**ANKRD17, Ankyrin repeat domain 17, Chlorocebus sabaeus [A0A0D9QXQ3]**

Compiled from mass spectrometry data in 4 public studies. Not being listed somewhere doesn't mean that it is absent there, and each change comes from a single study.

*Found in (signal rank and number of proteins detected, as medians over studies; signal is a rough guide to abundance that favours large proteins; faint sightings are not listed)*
Vero E6 cells: #1800 of 5100 (2 studies, 1400 to 2200)
COS-7 cells: #2400 of 7900 (1 study)
Vero E6 cells (Chlorocebus sabaeus with Severe acute respiratory syndrome coronavirus 2): #2400 of 4400 (3 studies, 1300 to 2800)